Proteins in total crude protein extract of Arabidopsis thaliana leaves [1-319 of 959]

Total protein was extracted from Arabidopsis thaliana leaves and analysed by shotgun LC-MS/MS without any prefractionation. Proteins are ranked by spectral counts, a rough label-free proxy for abundance. This unfractionated extract serves as the reference for judging how ammonium sulfate precipitation changes proteome coverage.

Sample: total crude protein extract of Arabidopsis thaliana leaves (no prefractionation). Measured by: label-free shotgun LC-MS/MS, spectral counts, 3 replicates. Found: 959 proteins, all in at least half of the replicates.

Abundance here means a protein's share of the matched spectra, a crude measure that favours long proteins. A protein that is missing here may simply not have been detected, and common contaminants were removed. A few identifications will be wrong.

rank,symbol,name,abundance (%),found in
1,rbcL,Ribulose bisphosphate carboxylase large chain,4.3,3/3
2,RBCS-3B,"Ribulose bisphosphate carboxylase small subunit 3B, chloroplastic",1.1,3/3
3,RCA,"Ribulose bisphosphate carboxylase/oxygenase activase, chloroplastic",1,3/3
4,BCA1,"Beta carbonic anhydrase 1, chloroplastic",0.87,3/3
5,GLU1,"Ferredoxin-dependent glutamate synthase 1, chloroplastic/mitochondrial",0.82,3/3
6,At1g32060,"Phosphoribulokinase, chloroplastic",0.76,3/3
7,RBCS-1B,"Ribulose bisphosphate carboxylase small subunit 1B, chloroplastic",0.76,3/3
8,PGK1,"Phosphoglycerate kinase 1, chloroplastic",0.76,3/3
9,GLN2,"Glutamine synthetase, chloroplastic/mitochondrial",0.73,3/3
10,CPN60B1,"Chaperonin 60 subunit beta 1, chloroplastic",0.67,3/3
11,atpB,"ATP synthase subunit beta, chloroplastic",0.67,3/3
12,GLDP1,"Glycine dehydrogenase (decarboxylating) 1, mitochondrial",0.63,3/3
13,GAPC1,"Glyceraldehyde-3-phosphate dehydrogenase GAPC1, cytosolic",0.61,3/3
14,TKL-1,"Transketolase-1, chloroplastic",0.61,3/3
15,MS1,5-methyltetrahydropteroyltriglutamate--homocysteine methyltransferase 1,0.61,3/3
16,GAPA1,"Glyceraldehyde-3-phosphate dehydrogenase GAPA1, chloroplastic",0.58,3/3
17,RBCS-1A,"Ribulose bisphosphate carboxylase small subunit 1A, chloroplastic",0.57,3/3
18,GAPB,"Glyceraldehyde-3-phosphate dehydrogenase GAPB, chloroplastic",0.55,3/3
19,FBA1,"Fructose-bisphosphate aldolase 1, chloroplastic",0.55,3/3
20,GLO1,Glycolate oxidase 1,0.53,3/3
21,TGG1,Myrosinase 1,0.48,3/3
22,CTIMC,"Triosephosphate isomerase, cytosolic",0.46,3/3
23,CAT3,Catalase-3,0.45,3/3
24,FBA2,"Fructose-bisphosphate aldolase 2, chloroplastic",0.45,3/3
25,GDCST,"Aminomethyltransferase, mitochondrial",0.44,3/3
26,CLPC1,"Chaperone protein ClpC1, chloroplastic",0.43,3/3
27,PSBP1,"Oxygen-evolving enhancer protein 2-1, chloroplastic",0.43,2/3
28,CICDH,Cytosolic isocitrate dehydrogenase [NADP],0.42,3/3
29,TGG2,Myrosinase 2,0.42,3/3
30,HPR,"Glycerate dehydrogenase HPR, peroxisomal",0.41,3/3
31,PSBQ1,"Oxygen-evolving enhancer protein 3-1, chloroplastic",0.41,3/3
32,PPC2,Phosphoenolpyruvate carboxylase 2,0.41,3/3
33,LOX2,"Lipoxygenase 2, chloroplastic",0.4,3/3
34,ESM1,GDSL esterase/lipase ESM1,0.39,3/3
35,AGT1,Serine--glyoxylate aminotransferase,0.38,3/3
36,HSP70-3,Heat shock 70 kDa protein 3,0.38,3/3
37,CA2,Carbonic anhydrase,0.38,3/3
38,GGAT1,Glutamate--glyoxylate aminotransferase 1,0.38,3/3
39,PATL1,Patellin-1,0.37,3/3
40,CORI3,Cystine lyase CORI3,0.36,3/3
41,TUFA,"Elongation factor Tu, chloroplastic",0.36,3/3
42,FBA6,"Fructose-bisphosphate aldolase 6, cytosolic",0.36,3/3
43,CFBP1,"Fructose-1,6-bisphosphatase 1, chloroplastic",0.34,3/3
44,atpA,"ATP synthase subunit alpha, chloroplastic",0.34,3/3
45,At1g63770,Peptidase M1 family protein,0.34,3/3
46,PRXQ,"Peroxiredoxin Q, chloroplastic",0.33,3/3
47,HSP70-7,"Heat shock 70 kDa protein 7, chloroplastic",0.32,3/3
48,CPN60A1,"Chaperonin 60 subunit alpha 1, chloroplastic",0.32,3/3
49,FBA8,"Fructose-bisphosphate aldolase 8, cytosolic",0.32,3/3
50,ADG2,"Glucose-1-phosphate adenylyltransferase large subunit 1, chloroplastic",0.31,3/3
51,PMDH2,Malate dehydrogenase,0.31,3/3
52,TIG,"Trigger factor-like protein TIG, Chloroplastic",0.3,3/3
53,PETs,"Polyprotein of EF-Ts, chloroplastic",0.3,3/3
54,PREP1,"Presequence protease 1, chloroplastic/mitochondrial",0.3,3/3
55,NIR1,"Ferredoxin--nitrite reductase, chloroplastic",0.3,3/3
56,RPL12A/RPL12C,Large ribosomal subunit protein bL12cz,0.3,3/3
57,RPL4D,Large ribosomal subunit protein uL4y,0.3,3/3
58,At1g53240,"Malate dehydrogenase 1, mitochondrial",0.29,3/3
59,SAHH1,Adenosylhomocysteinase 1,0.29,3/3
60,GRF1,14-3-3-like protein GF14 chi,0.28,3/3
61,ENO2,Bifunctional enolase 2/transcriptional activator,0.27,3/3
62,At1g57720,Probable elongation factor 1-gamma 2,0.27,3/3
63,PSBQ2,"Oxygen-evolving enhancer protein 3-2, chloroplastic",0.26,3/3
64,FBA5,"Fructose-bisphosphate aldolase 5, cytosolic",0.26,3/3
65,LFNR2,"Ferredoxin--NADP reductase, leaf isozyme 2, chloroplastic",0.25,3/3
66,RPI3,"Probable ribose-5-phosphate isomerase 3, chloroplastic",0.25,3/3
67,LOS1,Elongation factor 2,0.25,3/3
68,NDPK2,"Nucleoside diphosphate kinase II, chloroplastic",0.25,3/3
69,At1g33590,Leucine-rich repeat (LRR) family protein,0.24,3/3
70,GRF10,14-3-3-like protein GF14 epsilon,0.24,3/3
71,BIP2,Heat shock 70 kDa protein BIP2,0.24,3/3
72,HSP90-2,Heat shock protein 90-2,0.24,2/3
73,APX1,"L-ascorbate peroxidase 1, cytosolic",0.24,3/3
74,TIM,"Triosephosphate isomerase, chloroplastic",0.24,3/3
75,CAT2,Catalase-2,0.23,3/3
76,GDPDL1,Glycerophosphodiester phosphodiesterase GDPDL1,0.23,3/3
77,HSP70-6,"Heat shock 70 kDa protein 6, chloroplastic",0.23,3/3
78,BAS1,"2-Cys peroxiredoxin BAS1, chloroplastic",0.23,3/3
79,GSTU19,Glutathione S-transferase U19,0.23,3/3
80,At2g37660,"Uncharacterized protein At2g37660, chloroplastic",0.22,3/3
81,CPEFG,"Elongation factor G, chloroplastic",0.22,3/3
82,ADH2,Alcohol dehydrogenase class-3,0.22,3/3
83,OASB,"Cysteine synthase, chloroplastic/chromoplastic",0.22,3/3
84,At5g08670,"ATP synthase subunit beta-1, mitochondrial",0.21,3/3
85,HCF136,"Photosystem II stability/assembly factor HCF136, chloroplastic",0.21,3/3
86,PTAC16,"Protein PLASTID TRANSCRIPTIONALLY ACTIVE 16, chloroplastic",0.21,3/3
87,A1/A2,Elongation factor 1-alpha 1,0.21,3/3
88,RD29A,Low-temperature-induced 78 kDa protein,0.21,3/3
89,At5g58330,"Malate dehydrogenase [NADP], chloroplastic",0.21,3/3
90,GRF8,General regulatory factor 8,0.2,3/3
91,RCCR,"Red chlorophyll catabolite reductase, chloroplastic",0.2,3/3
92,PGLP1A/PGLP1B,"Phosphoglycolate phosphatase 1A, chloroplastic",0.2,3/3
93,SHM1,"Serine hydroxymethyltransferase 1, mitochondrial",0.2,2/3
94,DAP,"LL-diaminopimelate aminotransferase, chloroplastic",0.2,3/3
95,AOR,"NADPH-dependent alkenal/one oxidoreductase, chloroplastic",0.2,3/3
96,TL29,"Thylakoid lumenal 29 kDa protein, chloroplastic",0.2,3/3
97,PPA6,"Soluble inorganic pyrophosphatase 6, chloroplastic",0.2,3/3
98,At5g06290,"2-Cys peroxiredoxin BAS1-like, chloroplastic",0.2,3/3
99,At3g05900,Neurofilament protein-like protein,0.19,3/3
100,At3g47520,"Malate dehydrogenase, chloroplastic",0.19,3/3
101,VHA-A,V-type proton ATPase catalytic subunit A,0.19,3/3
102,PGMP,"Phosphoglucomutase, chloroplastic",0.19,3/3
103,LFNR1,"Ferredoxin--NADP reductase, leaf isozyme 1, chloroplastic",0.19,3/3
104,COR15B,"Protein COLD-REGULATED 15B, chloroplastic",0.19,3/3
105,RPL3A,Large ribosomal subunit protein uL3c,0.19,3/3
106,ENODL2,Early nodulin-like protein 2,0.19,3/3
107,At1g13930,Nodulin-related protein 2,0.19,3/3
108,T8G24.2,F17A17.37 protein,0.19,3/3
109,HSP90-5,"Heat shock protein 90-5, chloroplastic",0.19,3/3
110,ALAAT1,"Alanine aminotransferase 1, mitochondrial",0.18,3/3
111,GWD1,"Alpha-glucan water dikinase 1, chloroplastic",0.18,2/3
112,CSP41A,"Chloroplast stem-loop binding protein of 41 kDa a, chloroplastic",0.18,3/3
113,ADK2,Adenosine kinase 2,0.18,3/3
114,PHS2,"Alpha-glucan phosphorylase 2, cytosolic",0.18,2/3
115,RPL6,Large ribosomal subunit protein uL6c,0.18,3/3
116,MDAR1,"Monodehydroascorbate reductase 1, peroxisomal",0.18,3/3
117,DHAR1,"Glutathione S-transferase DHAR1, mitochondrial",0.18,3/3
118,PATL2,Patellin-2,0.18,3/3
119,HOL1,Thiocyanate methyltransferase 1,0.17,3/3
120,OOP,Zincin-like metalloproteases family protein,0.17,2/3
121,APS1,"Glucose-1-phosphate adenylyltransferase small subunit, chloroplastic",0.17,3/3
122,ACR11,ACT domain-containing protein ACR11,0.17,3/3
123,At3g13930,"Dihydrolipoyllysine-residue acetyltransferase component 2 of pyruvate dehydrogenase complex, mitochondrial",0.17,3/3
124,CP29B,"RNA-binding protein CP29B, chloroplastic",0.17,3/3
125,TUBB2,Tubulin beta-2 chain,0.17,2/3
126,At1g03680,"Thioredoxin M1, chloroplastic",0.17,3/3
127,At3g58610,"Ketol-acid reductoisomerase, chloroplastic",0.17,3/3
128,NDK1,Nucleoside diphosphate kinase 1,0.17,3/3
129,RPL8A,Large ribosomal subunit protein uL2z,0.17,3/3
130,PSBO1,"Oxygen-evolving enhancer protein 1-1, chloroplastic",0.17,3/3
131,MDAR5,"Monodehydroascorbate reductase, chloroplastic/mitochondrial",0.16,2/3
132,HSP70-15,Heat shock 70 kDa protein 15,0.16,3/3
133,GAPA-2,Glyceraldehyde-3-phosphate dehydrogenase,0.16,3/3
134,MPO12.160,A-kinase anchor-like protein,0.16,2/3
135,GPX1,"Phospholipid hydroperoxide glutathione peroxidase 1, chloroplastic",0.16,3/3
136,CPN60,"Chaperonin CPN60, mitochondrial",0.16,3/3
137,CYP38,"Peptidyl-prolyl cis-trans isomerase CYP38, chloroplastic",0.16,3/3
138,PHS1,Alpha-glucan phosphorylase 1,0.16,2/3
139,CBBY,CBBY-like protein,0.16,3/3
140,CYFBP,"Fructose-1,6-bisphosphatase, cytosolic",0.16,3/3
141,PCAP1,Plasma membrane-associated cation-binding protein 1,0.16,3/3
142,RPS5B,Small ribosomal subunit protein uS7y,0.16,3/3
143,PGI1,"Glucose-6-phosphate isomerase 1, chloroplastic",0.16,3/3
144,ASP5,"Aspartate aminotransferase, chloroplastic",0.15,2/3
145,IMDH1,"3-isopropylmalate dehydrogenase 1, chloroplastic",0.15,3/3
146,RUB2/RUB1,Ubiquitin-NEDD8-like protein RUB2,0.15,2/3
147,RPL6C,Large ribosomal subunit protein eL6x,0.15,3/3
148,ACT7,Actin-7,0.15,2/3
149,GEP,"Probable glutamyl endopeptidase, chloroplastic",0.15,3/3
150,PRXIIE,"Peroxiredoxin-2E, chloroplastic",0.15,3/3
151,PED1,"3-ketoacyl-CoA thiolase 2, peroxisomal",0.15,3/3
152,At3g55800,"Sedoheptulose-1,7-bisphosphatase, chloroplastic",0.15,3/3
153,RANBP1A,Ran-binding protein 1 homolog a,0.15,3/3
154,RPL15,Large ribosomal subunit protein uL15c,0.15,3/3
155,TCTP1,Translationally-controlled tumor protein 1,0.15,3/3
156,CARB,"Carbamoyl phosphate synthase arginine-specific large chain, chloroplastic",0.14,3/3
157,PPC1,Phosphoenolpyruvate carboxylase 1,0.14,3/3
158,At2g20420,"Succinate--CoA ligase [ADP-forming] subunit beta, mitochondrial",0.14,3/3
159,GRF2,14-3-3-like protein GF14 omega,0.14,3/3
160,NADP-ME2,NADP-dependent malic enzyme 2,0.14,3/3
161,At1g16080,Nuclear protein,0.14,3/3
162,RPL5A,Large ribosomal subunit protein uL18z,0.14,3/3
163,PGM2,Phosphoglucomutase/phosphomannomutase family protein,0.14,2/3
164,At1g29880,"Glycine--tRNA ligase, mitochondrial 1",0.14,3/3
165,EMB1241,GrpE protein homolog,0.14,3/3
166,rps3,Small ribosomal subunit protein uS3c,0.13,2/3
167,GLYK,"D-glycerate 3-kinase, chloroplastic",0.13,3/3
168,ALDH11A3,Aldehyde dehydrogenase 11A3,0.13,3/3
169,SBT1.4,Subtilisin-like protease SBT1.4,0.13,3/3
170,ERD14,Dehydrin ERD14,0.13,3/3
171,ACO2,"Aconitate hydratase 2, mitochondrial",0.13,3/3
172,At1g08110,Lactoylglutathione lyase,0.13,3/3
173,SIR,"Assimilatory sulfite reductase (ferredoxin), chloroplastic",0.13,3/3
174,CPN20,"20 kDa chaperonin, chloroplastic",0.13,3/3
175,GRF3,14-3-3-like protein GF14 psi,0.13,3/3
176,GSTF9,Glutathione S-transferase F9,0.13,3/3
177,DHQS,"3-dehydroquinate synthase, chloroplastic",0.13,3/3
178,RACK1A,Small ribosomal subunit protein RACK1z,0.13,2/3
179,PGK3,"Phosphoglycerate kinase 3, cytosolic",0.13,3/3
180,THF1,"Protein THYLAKOID FORMATION 1, chloroplastic",0.13,3/3
181,RBG8,Glycine-rich RNA-binding protein 8,0.13,3/3
182,At1g09640,Probable elongation factor 1-gamma 1,0.13,3/3
183,RBG7,Glycine-rich RNA-binding protein 7,0.13,3/3
184,CPX1,"Coproporphyrinogen-III oxidase 1, chloroplastic",0.13,3/3
185,UGP1,UTP--glucose-1-phosphate uridylyltransferase,0.13,3/3
186,NIT1,Nitrilase 1,0.13,3/3
187,At1g04420,NAD(P)-linked oxidoreductase superfamily protein,0.13,3/3
188,SECA1,"Protein translocase subunit SECA1, chloroplastic",0.13,2/3
189,RPL6A,Large ribosomal subunit protein eL6z,0.13,3/3
190,GSTF2,Glutathione S-transferase F2,0.13,3/3
191,PSBO2,"Oxygen-evolving enhancer protein 1-2, chloroplastic",0.13,3/3
192,At1g67280,"Probable lactoylglutathione lyase, chloroplastic",0.12,3/3
193,DPE2,4-alpha-glucanotransferase DPE2,0.12,2/3
194,At1g29670,GDSL-like Lipase/Acylhydrolase superfamily protein,0.12,3/3
195,PDIL1-4,Protein disulfide isomerase-like 1-4,0.12,3/3
196,NMT2,Phosphoethanolamine N-methyltransferase 2,0.12,3/3
197,ALATS,Alanine--tRNA ligase,0.12,3/3
198,At4g23670,AT4G23670 protein,0.12,3/3
199,RPS16C,Small ribosomal subunit protein uS9x,0.12,3/3
200,GRF6,14-3-3-like protein G-BOX factor 14 lambda,0.12,2/3
201,At5g28840,"GDP-mannose 3,5-epimerase",0.12,3/3
202,SS1,"Starch synthase 1, chloroplastic/amyloplastic",0.12,3/3
203,MDH1,"Malate dehydrogenase 1, cytoplasmic",0.12,3/3
204,At5g13030,Selenoprotein O,0.12,3/3
205,At5g55070,"Dihydrolipoyllysine-residue succinyltransferase component of 2-oxoglutarate dehydrogenase complex 1, mitochondrial",0.12,3/3
206,APA1,Aspartic proteinase A1,0.12,3/3
207,PDIL1-1,Protein disulfide isomerase-like 1-1,0.12,3/3
208,At1g75040,Pathogenesis-related protein 5,0.12,3/3
209,MS2,5-methyltetrahydropteroyltriglutamate--homocysteine methyltransferase 2,0.12,3/3
210,rpl14,Large ribosomal subunit protein uL14c,0.12,3/3
211,FAB2,"Stearoyl-[acyl-carrier-protein] 9-desaturase 7, chloroplastic",0.12,3/3
212,ALEU,Thiol protease aleurain,0.12,3/3
213,MET1,"Protein MET1, chloroplastic",0.11,3/3
214,CSY4,"Citrate synthase 4, mitochondrial",0.11,3/3
215,At5g06060,Tropinone reductase homolog At5g06060,0.11,2/3
216,GRF4,14-3-3-like protein GF14 phi,0.11,3/3
217,At5g35170,Adenylate kinase family protein,0.11,3/3
218,CHLM,"Magnesium protoporphyrin IX methyltransferase, chloroplastic",0.11,3/3
219,RPS6B,Small ribosomal subunit protein eS6y,0.11,2/3
220,PAP3,"Probable plastid-lipid-associated protein 3, chloroplastic",0.11,3/3
221,RPS2C,Small ribosomal subunit protein uS5x,0.11,3/3
222,At3g15360,"Thioredoxin M4, chloroplastic",0.11,3/3
223,DJ1A,Protein DJ-1 homolog A,0.11,3/3
224,RPL14B,Large ribosomal subunit protein eL14y,0.11,2/3
225,LPD1,"Dihydrolipoyl dehydrogenase 1, mitochondrial",0.11,3/3
226,THIC,"Phosphomethylpyrimidine synthase, chloroplastic",0.11,3/3
227,EIF4A1,Eukaryotic translation initiation factor 4A1,0.11,2/3
228,CYP18-4,Peptidyl-prolyl cis-trans isomerase CYP18-4,0.11,3/3
229,HEMB1,"Delta-aminolevulinic acid dehydratase 1, chloroplastic",0.11,3/3
230,At2g45300,"3-phosphoshikimate 1-carboxyvinyltransferase, chloroplastic",0.11,3/3
231,THFS,Formate--tetrahydrofolate ligase,0.11,2/3
232,At4g17560,Large ribosomal subunit protein bL19cz,0.11,3/3
233,TPP2,Tripeptidyl-peptidase 2,0.11,3/3
234,VHA-B1,V-type proton ATPase subunit B1,0.11,2/3
235,COR47,Dehydrin COR47,0.11,3/3
236,FNR2,"Ferredoxin--NADP reductase, chloroplastic",0.11,2/3
237,PMM,Phosphomannomutase,0.11,3/3
238,TRA2,Aldolase-type TIM barrel family protein,0.11,3/3
239,JAL35,Jacalin-related lectin 35,0.11,2/3
240,AKR2A,Ankyrin repeat domain-containing protein 2A,0.11,3/3
241,BBC1,60S ribosomal protein L13,0.1,3/3
242,SHM4,Serine hydroxymethyltransferase 4,0.1,2/3
243,PURA,"Adenylosuccinate synthetase, chloroplastic",0.1,3/3
244,HSP90-7,Endoplasmin homolog,0.1,2/3
245,PLDALPHA1,Phospholipase D alpha 1,0.1,3/3
246,NLP3,"Omega-amidase, chloroplastic",0.1,3/3
247,MBD10,Methyl-CpG-binding domain-containing protein 10,0.1,2/3
248,ALDH2C4,Aldehyde dehydrogenase family 2 member C4,0.1,3/3
249,HEMC,"Porphobilinogen deaminase, chloroplastic",0.1,3/3
250,TRXM2,"Thioredoxin M2, chloroplastic",0.099,3/3
251,TRX3,Thioredoxin H3,0.099,2/3
252,RPN10,26S proteasome non-ATPase regulatory subunit 4 homolog,0.099,3/3
253,MTHFR1,Methylenetetrahydrofolate reductase (NADH) 1,0.098,2/3
254,At5g39570,Uncharacterized protein At5g39570,0.098,3/3
255,EMB2360,"Glutathione reductase, chloroplastic",0.098,3/3
256,GRF7,14-3-3-like protein GF14 nu,0.097,2/3
257,ALDH2B4,"Aldehyde dehydrogenase family 2 member B4, mitochondrial",0.097,3/3
258,GSTF10,Glutathione S-transferase F10,0.097,3/3
259,rpl2-A,Large ribosomal subunit protein uL2cz/uL2cy,0.095,3/3
260,YchF1,Obg-like ATPase 1,0.095,3/3
261,MSRB2,"Peptide methionine sulfoxide reductase B2, chloroplastic",0.095,3/3
262,AER,NADPH-dependent oxidoreductase 2-alkenal reductase,0.095,3/3
263,At2g45990,AT2G45990 protein,0.095,3/3
264,CP12-1,"Calvin cycle protein CP12-1, chloroplastic",0.095,3/3
265,MAB16.20,Alpha/beta-Hydrolases superfamily protein,0.094,2/3
266,OPR1,12-oxophytodienoate reductase 1,0.094,2/3
267,GSTL3,Glutathione S-transferase L3,0.093,3/3
268,CAC2,"Biotin carboxylase, chloroplastic",0.093,2/3
269,RPS8A,Small ribosomal subunit protein eS8z,0.093,3/3
270,GLN1-2,Glutamine synthetase cytosolic isozyme 1-2,0.093,2/3
271,RPL5,Large ribosomal subunit protein uL5c,0.092,3/3
272,UGT88A1,UDP-glycosyltransferase 88A1,0.092,3/3
273,DHAR3,"Glutathione S-transferase DHAR3, chloroplastic",0.091,2/3
274,WIN1,"Acetylornithine aminotransferase, chloroplastic/mitochondrial",0.091,3/3
275,PAP6,"Plastid-lipid-associated protein 6, chloroplastic",0.091,3/3
276,GLO2,Glycolate oxidase 2,0.09,2/3
277,At2g35410,Putative chloroplast RNA binding protein,0.09,3/3
278,GRF9,14-3-3-like protein GF14 mu,0.09,3/3
279,GSTU5,Glutathione S-transferase U5,0.09,3/3
280,TUBA6,Tubulin alpha-6 chain,0.09,2/3
281,XYLA,Xylose isomerase,0.09,3/3
282,REC1,Protein REDUCED CHLOROPLAST COVERAGE 1,0.09,3/3
283,At5g02240,Uncharacterized protein At5g02240,0.088,3/3
284,EMB1030,"Probable alanine--tRNA ligase, chloroplastic",0.088,2/3
285,RPS13A,Small ribosomal subunit protein uS15z,0.088,3/3
286,FBA3,"Fructose-bisphosphate aldolase 3, chloroplastic",0.088,3/3
287,FLA8,Fasciclin-like arabinogalactan protein 8,0.087,3/3
288,COR15A,"Protein COLD-REGULATED 15A, chloroplastic",0.087,3/3
289,GSH1,"Glutamate--cysteine ligase, chloroplastic",0.086,2/3
290,VHA-E1,V-type proton ATPase subunit E1,0.086,2/3
291,GLT1,"Glutamate synthase 1 [NADH], chloroplastic",0.086,3/3
292,FFC,"Signal recognition particle subunit SRP54, chloroplastic",0.086,3/3
293,PKP1,"Plastidial pyruvate kinase 1, chloroplastic",0.086,3/3
294,GLDP2,"Glycine dehydrogenase (decarboxylating) 2, mitochondrial",0.086,3/3
295,AMY3,"Alpha-amylase 3, chloroplastic",0.086,2/3
296,GSTF8,"Glutathione S-transferase F8, chloroplastic",0.086,2/3
297,PDC2,Pyruvate decarboxylase 2,0.086,3/3
298,HSP70-10,"Heat shock 70 kDa protein 10, mitochondrial",0.086,3/3
299,PPL1,"PsbP-like protein 1, chloroplastic",0.084,3/3
300,At2g27680,At2g27680/F15K20.22,0.084,3/3
301,RPL7B,Large ribosomal subunit protein uL30y,0.084,3/3
302,CYP74A,"Allene oxide synthase, chloroplastic",0.084,2/3
303,LPD2,"Dihydrolipoyl dehydrogenase 2, chloroplastic",0.084,2/3
304,ISPG,"4-hydroxy-3-methylbut-2-en-1-yl diphosphate synthase (ferredoxin), chloroplastic",0.084,2/3
305,MSR4,"Peptide methionine sulfoxide reductase A4, chloroplastic",0.083,3/3
306,SPDSYN2,Spermidine synthase 2,0.083,3/3
307,GLX1,Lactoylglutathione lyase GLX1,0.083,3/3
308,T12E18_90,AT3g54400/T12E18_90,0.083,3/3
309,FQR1,NAD(P)H dehydrogenase (quinone) FQR1,0.083,3/3
310,KIN2,Stress-induced protein KIN2,0.083,3/3
311,BAM3,"Beta-amylase 3, chloroplastic",0.082,3/3
312,RPS15D,Small ribosomal subunit protein uS19x,0.082,3/3
313,RPL1,Large ribosomal subunit protein uL1c,0.081,3/3
314,CSD2,"Superoxide dismutase [Cu-Zn] 2, chloroplastic",0.081,2/3
315,RPL9B,Large ribosomal subunit protein uL6z/uL6y,0.081,2/3
316,LAP2,"Leucine aminopeptidase 2, chloroplastic",0.081,2/3
317,AIG2B,Protein AIG2 B,0.081,3/3
318,ATPD,"ATP synthase subunit delta, chloroplastic",0.081,3/3
319,PAP1,"Probable plastid-lipid-associated protein 1, chloroplastic",0.081,3/3

Rubisco large and small subunits and Rubisco activase lead the list, followed by Calvin–Benson cycle enzymes and the photorespiratory pathway (glycine decarboxylase, glycolate oxidase, hydroxypyruvate reductase, serine– and glutamate–glyoxylate aminotransferases). The myrosinases TGG1 and TGG2 rank high, reflecting the glucosinolate defence system typical of Brassicaceae leaves.